XP_020925016.1 (cullin-associated NEDD8-dissociated protein 2 isoform X1), Sus scrofa

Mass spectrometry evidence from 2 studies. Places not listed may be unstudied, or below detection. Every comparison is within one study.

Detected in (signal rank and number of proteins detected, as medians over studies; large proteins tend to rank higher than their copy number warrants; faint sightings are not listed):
  biceps femoris muscle: rank 270 of 910 (1 study)
  triceps brachii muscle: rank 310 of 950 (1 study)
  skeletal muscle (upper arm): rank 470 of 1600 (1 study)
  skeletal muscle: rank 540 of 1800 (2 studies, 510 to 570)
  skeletal muscle (thigh): rank 530 of 1700 (1 study)

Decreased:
  DMD exon 52 deletion vs wild type, younger than 1 week — skeletal muscle of domestic pigs — 3.4× (n=4)